**Tubulin beta chain (LOC100798849) in Glycine max**

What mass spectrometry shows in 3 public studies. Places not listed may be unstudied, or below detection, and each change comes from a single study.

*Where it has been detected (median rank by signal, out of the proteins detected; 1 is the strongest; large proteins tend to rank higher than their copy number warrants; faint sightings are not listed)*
* root | no. 13 of 5500 (1 study)
* radicle | no. 340 of 3100 (1 study)
* leaf | no. 1200 of 1900 (1 study)

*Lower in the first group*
* 50 mM CaCl2 vs water — radicles of germinating soybean seeds — 2.6x (n=3)